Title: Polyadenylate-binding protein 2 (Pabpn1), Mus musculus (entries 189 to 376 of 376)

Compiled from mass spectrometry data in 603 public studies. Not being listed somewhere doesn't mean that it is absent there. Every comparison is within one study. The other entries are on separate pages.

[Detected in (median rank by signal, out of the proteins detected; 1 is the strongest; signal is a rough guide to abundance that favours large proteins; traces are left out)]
aortic root [rank 1300 of 2400 (1 study)]
back skin [rank 1600 of 3600 (1 study)]
oocytes [rank 1700 of 3700 (3 studies, 420 to 2400)]
liver [rank 2000 of 5100 (69 studies, middle half 1500 to 2300)]
kidney [rank 2100 of 5800 (16 studies, middle half 1600 to 2600)]
calvarial osteoblasts [rank 1900 of 4800 (1 study)]
embryo head [rank 2400 of 7400 (1 study)]
MH22a cells [rank 2200 of 6300 (1 study)]
MEF cells [rank 2000 of 5100 (1 study)]
epididymal white adipose tissue [rank 2000 of 4800 (3 studies, 1700 to 2700)]
B16 cells [rank 2100 of 5600 (1 study)]
sublingual gland [rank 1800 of 3900 (1 study)]
colon [rank 1700 of 3700 (8 studies, middle half 1500 to 1900)]
podocytes [rank 2100 of 5500 (2 studies, 1700 to 2600)]
brain endothelial cells [rank 1900 of 4300 (5 studies, 1600 to 2000)]
Hoxb8-derived neutrophils [rank 1800 of 3900 (1 study)]
Th2 cells [rank 2500 of 7200 (2 studies, 2300 to 2600)]
tail tendon [rank 1400 of 2300 (1 study)]
3T3-L1 adipocytes [rank 1600 of 3000 (1 study)]
dentate gyrus [rank 1800 of 3800 (2 studies, 1200 to 2400)]
pericytes [rank 2100 of 5000 (1 study)]
spinal cord macrophages [rank 2700 of 8400 (1 study)]
calvaria [rank 2000 of 4600 (1 study)]
tibialis anterior muscle [rank 1600 of 3000 (1 study)]
frontal cortex [rank 2000 of 4200 (1 study)]
cerebral cortex [rank 2000 of 4400 (10 studies, middle half 1700 to 2700)]
spleen T cells [rank 1700 of 3300 (1 study)]
cecum [rank 2000 of 4200 (1 study)]
aorta [rank 2000 of 4200 (2 studies, 1900 to 2000)]
late 2-cell embryo [rank 2200 of 5200 (2 studies, 1900 to 2500)]
brain [rank 2400 of 5900 (24 studies, middle half 1700 to 2700)]
forepaw [rank 1800 of 3500 (1 study)]
MII oocytes [rank 2300 of 5200 (2 studies, 2200 to 2400)]
ML-1 cells [rank 2600 of 7000 (1 study)]
preosteoclasts [rank 2300 of 5600 (1 study)]
right ventricle [rank 2200 of 4800 (2 studies, 1800 to 2600)]
thalamus [rank 3000 of 8800 (1 study)]
cortico-hippocampal neurons [rank 2000 of 4000 (1 study)]
hypothalamus [rank 2300 of 5100 (4 studies, 2200 to 2700)]
lung neutrophils [rank 2000 of 4000 (2 studies, 1800 to 2300)]
peritoneal mast cells [rank 2200 of 4700 (1 study)]
soleus muscle [rank 2100 of 4200 (3 studies, 1400 to 3300)]
peritoneal exudate cells [rank 2300 of 4700 (1 study)]
prefrontal cortex [rank 2500 of 5600 (4 studies, 1500 to 3500)]
submandibular gland [rank 2100 of 3900 (1 study)]
glomeruli [rank 3300 of 9700 (1 study)]
dorsal root ganglion [rank 3000 of 7900 (3 studies, 2000 to 3100)]
nucleus pulposus [rank 2200 of 4300 (1 study)]
spinal cord [rank 2000 of 3500 (3 studies, 1400 to 4100)]
cultured hippocampal neurons [rank 2300 of 4400 (1 study)]
hippocampus [rank 2400 of 4500 (19 studies, middle half 2000 to 2700)]
cardiomyocytes [rank 2700 of 5800 (2 studies, 2300 to 3200)]
gonadal white adipocytes [rank 3100 of 7600 (1 study)]
cortical thymic epithelial cells [rank 2000 of 2900 (1 study)]
lens [rank 2000 of 3100 (2 studies)]
alveolar macrophages [rank 2300 of 4000 (1 study)]
striatum [rank 2600 of 5100 (5 studies, 1800 to 3500)]
heart left ventricle [rank 2300 of 4000 (2 studies, 1200 to 3400)]
tendon [rank 2200 of 3600 (1 study)]
heart [rank 2600 of 4800 (10 studies, middle half 2300 to 2700)]
left ventricle [rank 2600 of 4800 (3 studies, 1900 to 3100)]
brainstem [rank 2600 of 5000 (2 studies, 1900 to 3300)]
olfactory bulb [rank 2200 of 3600 (1 study)]
bone marrow inflammatory monocytes [rank 3100 of 6700 (1 study)]
activated CD4+ T cells [rank 2500 of 4400 (1 study)]
reprogrammed hepatocytes [rank 2400 of 3800 (1 study)]
kidney tubules [rank 3000 of 6100 (2 studies, 2800 to 3100)]
muscle-tendon junction [rank 2300 of 3400 (1 study)]
GT1-7 cells [rank 2400 of 3700 (1 study)]
ventral tegmental area [rank 2300 of 3200 (1 study)]
Hoxb8-derived macrophages [rank 2600 of 4300 (1 study)]
gastric epithelial cells [rank 2700 of 4400 (1 study)]
neuroblastoma tumor [rank 3900 of 8200 (2 studies, 700 to 7000)]
late 1-cell embryo [rank 3100 of 5200 (2 studies, 2700 to 3500)]
sperm [rank 3000 of 4700 (2 studies, 2900 to 3200)]
colon (Mus musculus with Citrobacter rodentium) [rank 3100 of 4700 (1 study)]
forebrain [rank 3900 of 7600 (1 study)]
diaphragm [rank 4000 of 6100 (1 study)]
adipose tissue [rank 4300 of 6500 (1 study)]

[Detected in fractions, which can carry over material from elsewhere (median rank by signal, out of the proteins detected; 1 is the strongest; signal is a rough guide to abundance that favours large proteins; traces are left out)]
C2C12 cells, nucleus [rank 180 of 5800 (1 study)]
pachytene/diplotene/diakinesis spermatocytes, chromatin [rank 120 of 2000 (1 study)]
pluripotent stem cells, chromatin [rank 230 of 5600 (1 study)]
embryonic stem cells, nucleus [rank 200 of 4200 (3 studies, 180 to 640)]
liver, nucleus [rank 220 of 2800 (1 study)]
brain, nucleus [rank 260 of 3100 (1 study)]
embryonic stem cells, chromatin [rank 350 of 3500 (5 studies, 120 to 470)]
embryonic stem cells, nuclear extract [rank 340 of 3200 (2 studies, 290 to 390)]
dental epithelium, nucleus [rank 280 of 2000 (1 study)]
iKras PDAC cells, RNA-bound proteins (OOPS interface) [rank 290 of 2200 (1 study)]
leptotene/zygotene spermatocytes, chromatin [rank 320 of 1700 (1 study)]
Neuro-2a cells, insoluble fraction [rank 220 of 800 (1 study)]
early differentiated embryonic stem cells, chromatin [rank 510 of 4200 (1 study)]
kidney, nuclear extract [rank 740 of 7200 (1 study)]
mesothelial cells, membranes [rank 700 of 6000 (1 study)]
liver, nuclear extract [rank 810 of 6500 (1 study)]
embryonic stem cells, acid-extracted histones [rank 350 of 1200 (1 study)]
iKras PDAC cells, OOPS organic phase [rank 530 of 2600 (1 study)]
epiblast stem cells, chromatin [rank 680 of 4000 (1 study)]
neocortex, 80S ribosomes [rank 540 of 2200 (1 study)]
bone marrow, membranes [rank 1100 of 8500 (1 study)]
hepatic stellate cells, membranes [rank 720 of 3900 (1 study)]
forebrain excitatory neurons, nucleus [rank 560 of 2100 (1 study)]
small intestinal epithelial cells, membranes [rank 960 of 6400 (1 study)]
J774 macrophages, light membranes [rank 700 of 3100 (1 study)]
embryonic fibroblasts, chromatin gradient fraction 4 [rank 560 of 1900 (1 study)]
embryonic stem cells, cytosol [rank 770 of 3300 (1 study)]
retina outer nuclear layer, outer nuclear layer [rank 760 of 3200 (1 study)]
bone marrow neutrophils, neutrophil extracellular traps [rank 950 of 4600 (1 study)]
induced regulatory T cells, cell surface [rank 680 of 2400 (1 study)]
retina, membranes [rank 940 of 4200 (1 study)]
bone marrow neutrophils, neutrophil extracellular traps (Mus musculus with SFTS virus) [rank 1100 of 4200 (1 study)]
lung, nuclear extract [rank 1500 of 7400 (1 study)]
mesothelial cells, cytosol [rank 1200 of 4200 (1 study)]
bone marrow, cytoplasm [rank 1900 of 7300 (1 study)]
C2C12 cells, cytoplasm [rank 2000 of 6900 (1 study)]

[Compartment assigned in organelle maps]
nucleus, non-chromatin [E14TG2a cells]
nucleus [RAW264.7 cells]

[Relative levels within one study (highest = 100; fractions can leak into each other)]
spleen 100, thymus 62, lung 12
blastocyst 100, morula 57, 8-cell embryo 55, MII oocytes 40, down to late 1-cell embryo 17
liver nucleus 100, brain nucleus 58, liver pericentric heterochromatin 3, brain pericentric heterochromatin 3
microglia 100, cultured microglia 41, BV-2 cells 24
liver 100, small intestine 95, skeletal muscle 82, large intestine 72, down to heart 33
dorsal root ganglion 100, paw skin 88, dorsal spinal cord 48, sciatic nerve 43
fractions of neural stem cells: nucleus 100, whole 27, cytosol 25
fractions of 4T1 cells: large extracellular vesicles 100, 2800 g pellet 76, small extracellular vesicles 65, blebbisomes 55, down to motile vesicles 15

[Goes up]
secreted proteins in concentrated culture supernatant of mouse 9091 pancreatic cancer cells; trametinib plus nintedanib (7 days) vs untreated: 1.6-fold (n=3)
naive CD4 T cells from mouse lymph nodes, FACS sorted and activated for 20 h on plate-bound anti-CD3 and anti-CD28; Cmtr1 conditional knockout vs control: 1.5-fold (n=4)
primary B cells from mouse lymph nodes; activated vs naive: 1.5-fold (n=3)
cochleae of male BALB/c mice vs cochleae of adult male BALB/c mice; neonatal vs normal-hearing adult: quantified only in Neonate (n=3)
heart tissue of mice; heterozygous Chchd10 mutant knock-in vs wild type: 1.4-fold (n=4)
kidney of adult mice; unilateral ureteral obstruction vs sham operation: 4.2-fold (n=5)
allograft tumors of mouse melanoma cells grown in C57BL/6 mice; Ndufs4 knockout vs non-targeting control: 1.5-fold (n=4)
right ventricle of mice; Pkp2 conditional knockout vs control: 1.3-fold (n=5)

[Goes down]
brain of C57BL/6J mice; 4 weeks vs 1 week of age: 1.7-fold (n=9)
brown adipose tissue of adult male C57BL/6J mice; diet-induced obesity (high-fat diet) vs normal chow control: 2.2-fold (n=6)
immortalized bone-marrow-derived macrophages from mice; Pam3CSK4 priming then transfected lipid IVa vs untreated: 1.6-fold (n=3)
kidney of C57BL/6J mice; 4 weeks vs 1 week of age: 1.8-fold (n=10)
Slc33a1 knockout KPK mouse lung cancer cells; Slc33a1 knockout with empty vector vs Slc33a1 cDNA add-back: 1.8-fold (n=3)
mouse oocytes and preimplantation embryos; late 1-cell embryo vs MII oocyte: 2.1-fold (n=3)
whole lenses of postnatal day 1 C57BL/6J mice vs whole lenses of embryonic day 15.5 C57BL/6J mice; postnatal day 1 vs embryonic day 15.5, wild type: 1.4-fold (n=3)
oocytes isolated from mouse ovaries; postnatal day 5 vs day 2: 1.7-fold (n=6)
oocytes isolated from mouse ovaries; postnatal day 15 vs day 10: 2.6-fold (n=6)
oocytes isolated from mouse ovaries; postnatal day 21 vs day 15: 5-fold (n=6)

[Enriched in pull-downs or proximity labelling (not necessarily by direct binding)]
RNA-bound peptides from brain cells of 12-week-old wild-type and R6/2 Huntington's disease model mice; UV cross-linked vs non-cross-linked, wild type: 35-fold (n=5)
RNA-bound peptides from brain cells of 12-week-old wild-type and R6/2 Huntington's disease model mice; UV cross-linked vs non-cross-linked, R6/2 model: 74-fold (n=5)
anti-ID4 pull-downs from mouse Comma-Dβ mammary epithelial cells vs anti-IgG pull-downs from mouse Comma-Dβ mammary epithelial cells; ID4 pull-down vs IgG control: 2.7-fold (n=6)
anti-AP-2α pull-downs from embryonic mouse telencephalon (cortex) lysates vs anti-IgG pull-downs from embryonic mouse telencephalon (cortex) lysates; AP-2α pull-down vs control IgG: quantified only in AP-2α pull-down (n=5)
anti-FLAG pull-downs from crosslinked chromatin of mouse embryonic stem cells; Morc3-3xFLAG pull-down vs untagged control pull-down: 5.1-fold (n=3)
anti-FLAG pull-downs from crosslinked chromatin of mouse embryonic stem cells; wild-type Morc3-3xFLAG rescue pull-down vs untagged control pull-down: 4-fold (n=3)
co-immunoprecipitations from wild-type mouse embryonic stem cells; EED pull-down vs control IgG: quantified only in EED pull-down (n=3)
EU-RNA click-chemistry pull-downs from mouse embryonic stem cells; EU-labelled vs no-EU control, 6 h of NANOG degradation: quantified only in EU 6 h (n=3)
immunoprecipitates from E16.5 foetal testes of mice; anti-SPOCD1 IP vs control rabbit serum IP, wild-type testes: 11-fold (n=3)
immunoprecipitates from E16.5 foetal testes of mice; anti-SPOCD1 IP from K464A mutant testes vs control rabbit serum IP: 10-fold (n=3)
immunoprecipitates from wild-type E16.5 foetal testes of mice; anti-TPR IP vs control rabbit serum IP: 2.1-fold (n=3)
anti-BMAL1, anti-CLOCK and control IgG chromatin pull-downs from crosslinked nuclear extracts of kidney of adult C57BL/6N mice; BMAL1 pull-down vs control IgG: 2.9-fold (n=4)
anti-BMAL1, anti-CLOCK and control IgG chromatin pull-downs from crosslinked nuclear extracts of liver of adult C57BL/6N mice; BMAL1 pull-down vs control IgG: 5.9-fold (n=4)
anti-BMAL1, anti-CLOCK and control IgG chromatin pull-downs from crosslinked nuclear extracts of lung of adult C57BL/6N mice; BMAL1 pull-down vs control IgG: 6.1-fold (n=4)
co-immunoprecipitations from mouse N2A cells expressing HA-tagged human SFPQ variants or empty vector; wild-type SFPQ pull-down vs empty vector: 2.4-fold (n=4)
co-immunoprecipitations from mouse N2A cells expressing HA-tagged human SFPQ variants or empty vector; altSFPQ pull-down vs empty vector: 2.6-fold (n=4)
co-immunoprecipitations from mouse N2A cells expressing HA-tagged human SFPQ variants or empty vector; NLS-truncated SFPQ pull-down vs empty vector: 2-fold (n=4)
co-immunoprecipitations from mouse N2A cells expressing HA-tagged human SFPQ variants or empty vector; wild-type SFPQ pull-down vs empty vector, both under oxidative stress: 2.3-fold (n=4); this study has 2 more such comparisons
anti-FLAG pull-downs from nuclear extracts of mouse P19 cells expressing Trnp1; FLAG-Trnp1 pull-down vs untagged Trnp1 control: 6.3-fold (n=3)
nucleic acid affinity pull-downs from lysates of mouse RAW 264.7 macrophages; poly(A:U) vs poly(U): 110-fold (n=4)
anti-KLF5 and control IgG immunoprecipitations from mouse trophoblast stem cells; KLF5 antibody pull-down vs IgG control: quantified only in TSC KLF5 (n=3)

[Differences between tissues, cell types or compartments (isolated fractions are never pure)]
extracellular vesicles from mouse 4T1 breast cancer cells; MoVes vs large EVs: 7.9-fold lower (n=3)
Mus musculus brain; pericentric heterochromatin vs whole nuclei, brain: 19-fold lower (n=3)
Mus musculus; brain capillary fraction vs whole brain lysate: 1.6-fold lower (n=4)
Mus musculus; isolated brain endothelial cells vs full brain tissue: 1.8-fold higher (n=4)
Mus musculus; GFP-positive interneurons vs GFP-negative cells, both sham: 2.1-fold higher (n=6)
Mus musculus; dentate gyrus granule cells vs CA pyramidal cells: 2.7-fold higher (n=2)
Mus musculus; dorsal spinal cord vs dorsal root ganglia: 2-fold lower (n=6)
Mus musculus liver; pericentric heterochromatin vs whole nuclei, liver: 25-fold lower (n=3)
Mus musculus nuclear extract; lung vs liver, ZT7: 1.9-fold lower (n=3)
mouse neural stem cells; nucleus vs whole cell input: 3.7-fold higher (n=4)
mouse neural stem cells; nucleus vs cytosol: 4-fold higher (n=4)
Mus musculus; outer nuclear layer vs photoreceptor segments, in control mice: 9.8-fold higher (n=6)
Mus musculus T-cell blasts; TIS vs parental cell lysate: quantified only in CD4 T cells (n=3)
Mus musculus T-cell blasts; TIS vs parental cell lysate: quantified only in CD8 T cells (n=3)
Mus musculus T-cell blasts; exosomes vs parental cell lysate: 7-fold lower (n=3)
Mus musculus; thymus vs spleen: 1.7-fold lower (n=3)

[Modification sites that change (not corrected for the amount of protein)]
S146 phosphorylation (Q8CCS6): mouse Ba/F3 pro-B cells expressing JAK2; JAK2 V617F vs wild-type JAK2, both untreated: 2.4-fold lower (n=4)
S19 phosphorylation (Q8CCS6): mouse 3T3-L1 adipocytes differentiated in culture; insulin (100 nM, 10 min) vs no insulin, in control cells: 1.9-fold higher (n=6)
S19 phosphorylation (Q8CCS6): mouse embryonic stem cells grown in SILAC medium; etoposide (0.5 µM, 4 h) vs untreated: 1.5-fold lower (n=2)
S91 phosphorylation (Q8CCS6): mouse Ba/F3 cells expressing FLT3-ITD with the insertion in the juxtamembrane domain; quizartinib (24 h) vs untreated: 2.4-fold higher (n=4)
S91 phosphorylation (Q8CCS6): mouse embryonic stem cells (E14TG2a) differentiated towards epiblast-like cells; 72 h of epiblast-like cell induction vs untreated: 2.2-fold higher (n=4)
S91 phosphorylation (Q8CCS6): mouse embryonic stem cells grown in SILAC medium; cisplatin (5 µM, 4 h) vs untreated: 2.5-fold higher (n=6)
S91 phosphorylation (Q8CCS6): mouse embryonic stem cells grown in SILAC medium; etoposide (0.5 µM, 4 h) vs untreated: 6.4-fold higher (n=2)
S91 phosphorylation (Q8CCS6): hippocampus of adult male C57BL/6N mice; pilocarpine-induced status epilepticus vs mock treatment, both 4 h after, diazepam given to both: 1.9-fold higher (n=4)